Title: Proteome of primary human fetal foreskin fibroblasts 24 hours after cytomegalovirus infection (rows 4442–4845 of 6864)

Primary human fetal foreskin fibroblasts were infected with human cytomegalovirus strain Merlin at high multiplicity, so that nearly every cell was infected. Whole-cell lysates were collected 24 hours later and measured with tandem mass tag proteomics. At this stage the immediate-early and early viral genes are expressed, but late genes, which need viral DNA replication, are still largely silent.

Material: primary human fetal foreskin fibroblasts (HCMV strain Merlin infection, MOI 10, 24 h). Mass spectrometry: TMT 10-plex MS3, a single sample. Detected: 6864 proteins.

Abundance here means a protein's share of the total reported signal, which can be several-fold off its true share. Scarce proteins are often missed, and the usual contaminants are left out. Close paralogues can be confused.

gene	description	share (ppm)
DIAPH2	Protein diaphanous homolog 2	37
BCL7C	B-cell CLL/lymphoma 7 protein family member C	37
STC2	Stanniocalcin-2	37
ACTR3B	Actin-related protein 3B	37
QTRT1	Queuine tRNA-ribosyltransferase catalytic subunit 1	37
TMEM237	Transmembrane protein 237	37
IBTK	Inhibitor of Bruton tyrosine kinase	37
GRAMD1A	Protein Aster-A	37
PNPO	Pyridoxine-5'-phosphate oxidase	37
MMTAG2	Multiple myeloma tumor-associated protein 2	37
LRRC8E	Volume-regulated anion channel subunit LRRC8E	37
TIPRL	TIP41-like protein	37
LIN54	Protein lin-54 homolog	37
PCLAF	PCNA-associated factor	37
SMAD4	Mothers against decapentaplegic homolog 4	37
ORC6	Origin recognition complex subunit 6	37
GPAT4	Glycerol-3-phosphate acyltransferase 4	37
UXS1	UDP-glucuronic acid decarboxylase 1	37
ETS1	Protein C-ets-1	37
PAFAH1B3	Platelet-activating factor acetylhydrolase IB subunit alpha1	37
TSSC4	U5 small nuclear ribonucleoprotein TSSC4	37
KDM5D	Lysine-specific demethylase 5D	37
LAMA5	Laminin subunit alpha-5	37
TWSG1	Twisted gastrulation protein homolog 1	37
SEC14L2	SEC14-like protein 2	37
AMACR	Alpha-methylacyl-CoA racemase	37
ZNF516	Zinc finger protein 516	37
XPO4	Exportin-4	36
STAMBP	STAM-binding protein	36
ASF1A	Histone chaperone ASF1A	36
BOLA3	BolA-like protein 3	36
SNX13	Sorting nexin-13	36
ZFX	Zinc finger X-chromosomal protein	36
PLXNA2	Plexin-A2	36
ANP32E	Acidic leucine-rich nuclear phosphoprotein 32 family member E	36
VASN	Vasorin	36
FUNDC2	FUN14 domain-containing protein 2	36
LOX	Protein-lysine 6-oxidase	36
ZCCHC24	Zinc finger CCHC domain-containing protein 24	36
GPRC5A	Retinoic acid-induced protein 3	36
CARD19	Caspase recruitment domain-containing protein 19	36
APEH	Acylamino-acid-releasing enzyme	36
OSMR	Oncostatin-M-specific receptor subunit beta	36
RABGGTA	Geranylgeranyl transferase type-2 subunit alpha	36
TRAPPC3	Trafficking protein particle complex subunit 3	36
ATRAID	All-trans retinoic acid-induced differentiation factor	36
GPATCH4	G patch domain-containing protein 4	36
CSPP1	Centrosome and spindle pole-associated protein 1	36
POLE	DNA polymerase epsilon catalytic subunit A	36
PFKFB2	6-phosphofructo-2-kinase/fructose-2,6-bisphosphatase 2	36
WDR77	Methylosome protein WDR77	36
EDRF1	Erythroid differentiation-related factor 1	36
TAF9	Transcription initiation factor TFIID subunit 9	36
METTL9	Protein-L-histidine N-pros-methyltransferase	36
GADD45GIP1	Large ribosomal subunit protein mL64	36
CMBL	Carboxymethylenebutenolidase homolog	36
ENOPH1	Enolase-phosphatase E1	36
COQ8B	Atypical kinase COQ8B, mitochondrial	36
SMYD3	Histone-lysine N-methyltransferase SMYD3	36
GPATCH2	G patch domain-containing protein 2	36
PXN	Paxillin	36
COMMD8	COMM domain-containing protein 8	36
STEAP3	Metalloreductase STEAP3	36
RNF130	E3 ubiquitin-protein ligase RNF130	36
PIAS4	E3 SUMO-protein ligase PIAS4	36
KLHL22	Kelch-like protein 22	36
PDK1	[Pyruvate dehydrogenase (acetyl-transferring)] kinase isozyme 1, mitochondrial	36
RNF114	E3 ubiquitin-protein ligase RNF114	36
IFNAR1	Interferon alpha/beta receptor 1	36
DCTN5	Dynactin subunit 5	36
NMNAT1	Nicotinamide/nicotinic acid mononucleotide adenylyltransferase 1	36
CUTC	Copper homeostasis protein cutC homolog	36
EMC10	ER membrane protein complex subunit 10	36
MPST	3-mercaptopyruvate sulfurtransferase	36
C1orf52	UPF0690 protein C1orf52	36
LAMTOR3	Ragulator complex protein LAMTOR3	36
FHL3	Four and a half LIM domains protein 3	35
IFIH1	Interferon-induced helicase C domain-containing protein 1	35
COMMD10	COMM domain-containing protein 10	35
TBPL1	TATA box-binding protein-like 1	35
ZEB1	Zinc finger E-box-binding homeobox 1	35
COMMD4	COMM domain-containing protein 4	35
WDR24	GATOR2 complex protein WDR24	35
NTM	Neurotrimin	35
KANSL1	KAT8 regulatory NSL complex subunit 1	35
PRXL2B	Prostamide/prostaglandin F synthase	35
NRG1	Pro-neuregulin-1, membrane-bound isoform	35
OTUD7B	OTU domain-containing protein 7B	35
L2HGDH	L-2-hydroxyglutarate dehydrogenase, mitochondrial	35
LRR1	Leucine-rich repeat protein 1	35
AP4M1	AP-4 complex subunit mu-1	35
CASKIN2	Caskin-2	35
ANKZF1	tRNA endonuclease ANKZF1	35
C18orf21	UPF0711 protein C18orf21	35
GOLGA7	Golgin subfamily A member 7	35
PECR	Peroxisomal trans-2-enoyl-CoA reductase	35
MED26	Mediator of RNA polymerase II transcription subunit 26	35
NSMCE1	Non-structural maintenance of chromosomes element 1 homolog	35
LRRC40	Leucine-rich repeat-containing protein 40	35
VPS28	Vacuolar protein sorting-associated protein 28 homolog	35
HIRA	Protein HIRA	35
MRPS33	Small ribosomal subunit protein mS33	35
PPP2R5E	Serine/threonine-protein phosphatase 2A 56 kDa regulatory subunit epsilon isoform	35
DPY19L1	Protein C-mannosyl-transferase DPY19L1	35
MRPL23	Large ribosomal subunit protein uL23m	35
MLLT1	Protein ENL	35
SYVN1	E3 ubiquitin-protein ligase synoviolin	35
MRPL41	Large ribosomal subunit protein mL41	35
DPY30	Protein dpy-30 homolog	35
NSL1	Kinetochore-associated protein NSL1 homolog	35
PVR	Poliovirus receptor	35
RAB8B	Ras-related protein Rab-8B	35
GZF1	GDNF-inducible zinc finger protein 1	35
TAOK3	Serine/threonine-protein kinase TAO3	35
LZTS2	Leucine zipper putative tumor suppressor 2	35
MPC2	Mitochondrial pyruvate carrier 2	35
SPRYD7	SPRY domain-containing protein 7	35
DHX40	Probable ATP-dependent RNA helicase DHX40	35
DUS1L	tRNA-dihydrouridine(16/17) synthase [NAD(P)(+)]-like	35
PRIM2	DNA primase large subunit	35
RGP1	RAB6A-GEF complex partner protein 2	35
TMEM70	Transmembrane protein 70, mitochondrial	35
ZNF618	Zinc finger protein 618	35
SYNJ2BP	Synaptojanin-2-binding protein	34
GNAI3	Guanine nucleotide-binding protein G(i) subunit alpha-3	34
DUSP3	Dual specificity protein phosphatase 3	34
CEP44	Centrosomal protein of 44 kDa	34
ARFRP1	ADP-ribosylation factor-related protein 1	34
GPD1L	Glycerol-3-phosphate dehydrogenase 1-like protein	34
CBX2	Chromobox protein homolog 2	34
MLST8	Target of rapamycin complex subunit LST8	34
PIEZO1	Piezo-type mechanosensitive ion channel component 1	34
RNF2	E3 ubiquitin-protein ligase RING2	34
BRAT1	Integrator complex assembly factor BRAT1	34
RPS27A	Ubiquitin-ribosomal protein eS31 fusion protein	34
TTYH3	Protein tweety homolog 3	34
DNAJC21	DnaJ homolog subfamily C member 21	34
HECTD3	E3 ubiquitin-protein ligase HECTD3	34
MAPK14	Mitogen-activated protein kinase 14	34
CDS2	Phosphatidate cytidylyltransferase 2	34
SRP19	Signal recognition particle 19 kDa protein	34
VAT1L	Synaptic vesicle membrane protein VAT-1 homolog-like	34
TK1	Thymidine kinase, cytosolic	34
KPNA5	Importin subunit alpha-6	34
CIR1	Corepressor interacting with RBPJ 1	34
MIDEAS	Mitotic deacetylase-associated SANT domain protein	34
WBP2	WW domain-binding protein 2	34
CHUK	Inhibitor of nuclear factor kappa-B kinase subunit alpha	34
IFFO1	Non-homologous end joining factor IFFO1	34
RYBP	RING1 and YY1-binding protein	34
MOB1B	MOB kinase activator 1B	34
XPR1	Solute carrier family 53 member 1	34
COPS7A	COP9 signalosome complex subunit 7a	34
TCAF2	TRPM8 channel-associated factor 2	34
MRM1	rRNA methyltransferase 1, mitochondrial	34
KMT2A	Histone-lysine N-methyltransferase 2A	34
GON4L	GON-4-like protein	34
RASA4B	Ras GTPase-activating protein 4B	34
SMAP2	Stromal membrane-associated protein 2	34
POLR3D	DNA-directed RNA polymerase III subunit RPC4	34
RPAIN	RPA-interacting protein	34
FABP5	Fatty acid-binding protein 5	34
GMPPB	Mannose-1-phosphate guanylyltransferase catalytic subunit beta	34
PMAIP1	Phorbol-12-myristate-13-acetate-induced protein 1	34
SLC12A7	Solute carrier family 12 member 7	34
SLC25A15	Mitochondrial ornithine transporter 1	34
METTL13	eEF1A lysine and N-terminal methyltransferase	34
MASTL	Serine/threonine-protein kinase greatwall	34
LMAN2L	VIP36-like protein	33
ANKRD28	Serine/threonine-protein phosphatase 6 regulatory ankyrin repeat subunit A	33
ADA	Adenosine deaminase	33
LYPLAL1	Lysophospholipase-like protein 1	33
SLC25A10	Mitochondrial dicarboxylate carrier	33
AMD1	S-adenosylmethionine decarboxylase proenzyme	33
SNX14	Sorting nexin-14	33
PPAT	Amidophosphoribosyltransferase	33
GPSM1	G-protein-signaling modulator 1	33
GSK3A	Glycogen synthase kinase-3 alpha	33
MARK3	MAP/microtubule affinity-regulating kinase 3	33
UQCRH	Cytochrome b-c1 complex subunit 6, mitochondrial	33
MARCKSL1	MARCKS-related protein	33
SPOCK1	Testican-1	33
COMMD9	COMM domain-containing protein 9	33
TMEM230	Transmembrane protein 230	33
YPEL5	Protein yippee-like 5	33
TOP3B	DNA topoisomerase 3-beta-1	33
PNISR	Arginine/serine-rich protein PNISR	33
PRKD1	Serine/threonine-protein kinase D1	33
NOPCHAP1	NOP protein chaperone 1	33
TUSC3	Dolichyl-diphosphooligosaccharide--protein glycosyltransferase subunit TUSC3	33
RPA2	Replication protein A 32 kDa subunit	33
PDCD10	Programmed cell death protein 10	33
JPH2	Junctophilin-2	33
VIPAS39	Spermatogenesis-defective protein 39 homolog	33
DOCK6	Dedicator of cytokinesis protein 6	33
ANK1	Ankyrin-1	33
DKK3	Dickkopf-related protein 3	33
ANGPTL2	Angiopoietin-related protein 2	33
PRR11	Proline-rich protein 11	33
MYO10	Unconventional myosin-X	33
NAPRT	Nicotinate phosphoribosyltransferase	33
TMEM120A	Transmembrane protein 120A	33
TBC1D9B	TBC1 domain family member 9B	33
FOXRED1	FAD-dependent oxidoreductase domain-containing protein 1	33
RNF14	E3 ubiquitin-protein ligase RNF14	33
CYLD	Ubiquitin carboxyl-terminal hydrolase CYLD	33
FAIM	Fas apoptotic inhibitory molecule 1	33
SLC39A7	Zinc transporter SLC39A7	33
SLC7A5	Large neutral amino acids transporter small subunit 1	33
GTSE1	G2 and S phase-expressed protein 1	33
INPP1	Inositol polyphosphate 1-phosphatase	33
YIPF3	Protein YIPF3	33
EMC4	ER membrane protein complex subunit 4	33
TOR3A	Torsin-3A	33
CCDC59	Thyroid transcription factor 1-associated protein 26	33
MAPKAP1	Target of rapamycin complex 2 subunit MAPKAP1	33
FUT11	GDP-fucose protein O-fucosyltransferase 4	33
RGS19	Regulator of G-protein signaling 19	33
CHM	Rab proteins geranylgeranyltransferase component A 1	33
PTEN	Phosphatidylinositol 3,4,5-trisphosphate 3-phosphatase and dual-specificity protein phosphatase PTEN	33
TENT4A	Terminal nucleotidyltransferase 4A	33
LAMTOR1	Ragulator complex protein LAMTOR1	33
NUDCD3	NudC domain-containing protein 3	33
GRK2	Beta-adrenergic receptor kinase 1	33
PTRH1	Peptidyl-tRNA hydrolase	33
PLPBP	Pyridoxal phosphate homeostasis protein	33
TMEM263	Transmembrane protein 263	33
NPR2	Atrial natriuretic peptide receptor 2	33
QPRT	Nicotinate-nucleotide pyrophosphorylase [carboxylating]	33
BUD13	BUD13 homolog	33
PPP3CB	Serine/threonine-protein phosphatase 2B catalytic subunit beta isoform	33
PXYLP1	2-phosphoxylose phosphatase 1	33
PTPRA	Receptor-type tyrosine-protein phosphatase alpha	33
ANGEL2	Protein angel homolog 2	33
LSM3	U6 snRNA-associated Sm-like protein LSm3	33
PRPF39	Pre-mRNA-processing factor 39	33
FRMD6	FERM domain-containing protein 6	32
ALG13	UDP-N-acetylglucosamine transferase subunit ALG13	32
SENP6	Sentrin-specific protease 6	32
ERICH1	Glutamate-rich protein 1	32
PRSS23	Serine protease 23	32
TXNDC17	Thioredoxin domain-containing protein 17	32
COPZ2	Coatomer subunit zeta-2	32
INTS2	Integrator complex subunit 2	32
DNPH1	5-hydroxymethyl-dUMP N-hydrolase	32
NTMT1	N-terminal Xaa-Pro-Lys N-methyltransferase 1	32
NEO1	Neogenin	32
EEPD1	Endonuclease/exonuclease/phosphatase family domain-containing protein 1	32
PIN4	Peptidyl-prolyl cis-trans isomerase NIMA-interacting 4	32
TSC22D4	TSC22 domain family protein 4	32
PUM2	Pumilio homolog 2	32
RGS3	Regulator of G-protein signaling 3	32
NGLY1	Peptide-N(4)-(N-acetyl-beta-glucosaminyl)asparagine amidase	32
TAPT1	Transmembrane anterior posterior transformation protein 1 homolog	32
POM121C	Nuclear envelope pore membrane protein POM 121C	32
GDE1	Glycerophosphodiester phosphodiesterase 1	32
TTF1	Transcription termination factor 1	32
AMFR	E3 ubiquitin-protein ligase AMFR	32
VPS13D	Intermembrane lipid transfer protein VPS13D	32
SH3D19	SH3 domain-containing protein 19	32
NIT1	Deaminated glutathione amidase	32
TMEM41B	Transmembrane protein 41B	32
ZCCHC3	Zinc finger CCHC domain-containing protein 3	32
EIF4ENIF1	Eukaryotic translation initiation factor 4E transporter	32
CEP290	Centrosomal protein of 290 kDa	32
PLEKHO2	Pleckstrin homology domain-containing family O member 2	32
TRIAP1	TP53-regulated inhibitor of apoptosis 1	32
ODF2	Outer dense fiber protein 2	32
SLIT2	Slit homolog 2 protein	32
PHF20L1	PHD finger protein 20-like protein 1	32
NMI	N-myc-interactor	32
LANCL1	Glutathione S-transferase LANCL1	32
RAD18	E3 ubiquitin-protein ligase RAD18	32
HDHD3	Haloacid dehalogenase-like hydrolase domain-containing protein 3	32
ZFHX3	Zinc finger homeobox protein 3	32
PBX2	Pre-B-cell leukemia transcription factor 2	32
ARHGAP18	Rho GTPase-activating protein 18	32
RFX5	DNA-binding protein RFX5	32
RAB30	Ras-related protein Rab-30	32
SCARA3	Scavenger receptor class A member 3	32
UBTD2	Ubiquitin domain-containing protein 2	32
POLA2	DNA polymerase alpha subunit B	32
PARS2	Probable proline--tRNA ligase, mitochondrial	32
PLPP3	Phospholipid phosphatase 3	32
PBK	Lymphokine-activated killer T-cell-originated protein kinase	32
PPP1CB	Serine/threonine-protein phosphatase PP1-beta catalytic subunit	32
ZDHHC5	Palmitoyltransferase ZDHHC5	32
EPHB2	Ephrin type-B receptor 2	32
SKIL	Ski-like protein	32
IGFBP2	Insulin-like growth factor-binding protein 2	32
NDUFAF3	NADH dehydrogenase [ubiquinone] 1 alpha subcomplex assembly factor 3	32
ISYNA1	Inositol-3-phosphate synthase 1	32
MAN1A1	Mannosyl-oligosaccharide 1,2-alpha-mannosidase IA	32
GRAMD1C	Protein Aster-C	31
TINF2	TERF1-interacting nuclear factor 2	31
MPG	DNA-3-methyladenine glycosylase	31
METTL1	tRNA (guanine-N(7)-)-methyltransferase	31
GLRX2	Glutaredoxin-2, mitochondrial	31
MOCS1	Molybdenum cofactor biosynthesis protein 1	31
APBA1	Amyloid-beta A4 precursor protein-binding family A member 1	31
PSMF1	Proteasome inhibitor PI31 subunit	31
APAF1	Apoptotic protease-activating factor 1	31
UQCC1	Ubiquinol-cytochrome c reductase complex assembly factor 1	31
AGO3	Protein argonaute-3	31
RAB33B	Ras-related protein Rab-33B	31
FBXO30	F-box only protein 30	31
LRP8	Low-density lipoprotein receptor-related protein 8	31
CFAP298	Cilia- and flagella-associated protein 298	31
GRPEL2	GrpE protein homolog 2, mitochondrial	31
MSRA	Mitochondrial peptide methionine sulfoxide reductase	31
STAMBPL1	AMSH-like protease	31
CLPTM1L	Lipid scramblase CLPTM1L	31
SCAPER	S phase cyclin A-associated protein in the endoplasmic reticulum	31
RABEP2	Rab GTPase-binding effector protein 2	31
TLK2	Serine/threonine-protein kinase tousled-like 2	31
COQ5	2-methoxy-6-polyprenyl-1,4-benzoquinol methylase, mitochondrial	31
GNA12	Guanine nucleotide-binding protein subunit alpha-12	31
FRY	Protein furry homolog	31
BDH2	Dehydrogenase/reductase SDR family member 6	31
RAB33A	Ras-related protein Rab-33A	31
CCNC	Cyclin-C	31
RC3H1	Roquin-1	31
SEC61A2	Protein transport protein Sec61 subunit alpha isoform 2	31
AFTPH	Aftiphilin	31
EI24	Etoposide-induced protein 2.4 homolog	31
TRMT11	tRNA (guanine(10)-N(2))-methyltransferase TRMT11	31
DHRS1	Dehydrogenase/reductase SDR family member 1	31
DEGS1	Sphingolipid delta(4)-desaturase DES1	31
TDG	G/T mismatch-specific thymine DNA glycosylase	31
PPP1R37	Protein phosphatase 1 regulatory subunit 37	31
TRMU	Mitochondrial tRNA-specific 2-thiouridylase 1	31
BCKDHB	2-oxoisovalerate dehydrogenase subunit beta, mitochondrial	31
SPG11	Spatacsin	31
NPAT	Protein NPAT	31
PELO	Protein pelota homolog	31
MTMR9	Myotubularin-related protein 9	31
ARL2	ADP-ribosylation factor-like protein 2	31
MAP3K7	Mitogen-activated protein kinase kinase kinase 7	31
APC	Adenomatous polyposis coli protein	30
TNFAIP2	Tumor necrosis factor alpha-induced protein 2	30
ZCCHC17	Zinc finger CCHC domain-containing protein 17	30
MRGBP	MRG/MORF4L-binding protein	30
OSBPL9	Oxysterol-binding protein-related protein 9	30
GNG12	Guanine nucleotide-binding protein G(I)/G(S)/G(O) subunit gamma-12	30
SGCE	Epsilon-sarcoglycan	30
C9orf40	Uncharacterized protein C9orf40	30
PITPNM1	Membrane-associated phosphatidylinositol transfer protein 1	30
SEC22A	Vesicle-trafficking protein SEC22a	30
BORCS6	BLOC-1-related complex subunit 6	30
TUSC1	Tumor suppressor candidate gene 1 protein	30
SORBS3	Vinexin	30
CEBPZOS	Protein CEBPZOS	30
CLSPN	Claspin	30
CBS	Cystathionine beta-synthase	30
USP8	Ubiquitin carboxyl-terminal hydrolase 8	30
PDRG1	p53 and DNA damage-regulated protein 1	30
COL16A1	Collagen alpha-1(XVI) chain	30
NEK6	Serine/threonine-protein kinase Nek6	30
LYRM7	Complex III assembly factor LYRM7	30
POLK	DNA polymerase kappa	30
RNPC3	RNA-binding region-containing protein 3	30
PDE5A	cGMP-specific 3',5'-cyclic phosphodiesterase	30
IP6K1	Inositol hexakisphosphate kinase 1	30
ARL6IP4	ADP-ribosylation factor-like protein 6-interacting protein 4	30
PARP9	Protein mono-ADP-ribosyltransferase PARP9	30
ACAT2	Acetyl-CoA acetyltransferase, cytosolic	30
TOMM20	Mitochondrial import receptor subunit TOM20 homolog	30
ZNF217	Zinc finger protein 217	30
TANC2	Protein TANC2	30
CHD9	Chromodomain-helicase-DNA-binding protein 9	30
SEPTIN6	Septin-6	30
FAM120B	Constitutive coactivator of peroxisome proliferator-activated receptor gamma	30
MAP2K7	Dual specificity mitogen-activated protein kinase kinase 7	30
YEATS2	YEATS domain-containing protein 2	30
NR2C1	Nuclear receptor subfamily 2 group C member 1	30
NDUFB9	NADH dehydrogenase [ubiquinone] 1 beta subcomplex subunit 9	30
GBP2	Guanylate-binding protein 2	30
CABIN1	Calcineurin-binding protein cabin-1	30
CES2	Cocaine esterase	30
EVI5	Ecotropic viral integration site 5 protein homolog	30
PLPP1	Phospholipid phosphatase 1	30
JARID2	Protein Jumonji	30
INTS5	Integrator complex subunit 5	30
SAYSD1	SAYSvFN domain-containing protein 1	29
MRPL57	Large ribosomal subunit protein mL63	29
PPP1R2B	Protein phosphatase inhibitor 2 family member B	29
GCA	Grancalcin	29
USP16	Ubiquitin carboxyl-terminal hydrolase 16	29
CACTIN	Splicing factor Cactin	29
SLC20A2	Sodium-dependent phosphate transporter 2	29
MAP2K4	Dual specificity mitogen-activated protein kinase kinase 4	29
MCRIP1	Mapk-regulated corepressor-interacting protein 1	29
GCAT	2-amino-3-ketobutyrate coenzyme A ligase, mitochondrial	29
TRMT61B	tRNA (adenine(58)-N(1))-methyltransferase, mitochondrial	29
MICU3	Calcium uptake protein 3, mitochondrial	29
NPEPL1	Probable aminopeptidase NPEPL1	29
CWC25	Pre-mRNA-splicing factor CWC25 homolog	29
FAM118A	Protein FAM118A	29
OSGEPL1	tRNA N6-adenosine threonylcarbamoyltransferase, mitochondrial	29
PHLDB2	Pleckstrin homology-like domain family B member 2	29
AMPD3	AMP deaminase 3	29
FGD4	FYVE, RhoGEF and PH domain-containing protein 4	29
KIF13B	Kinesin-like protein KIF13B	29
TTF2	Transcription termination factor 2	29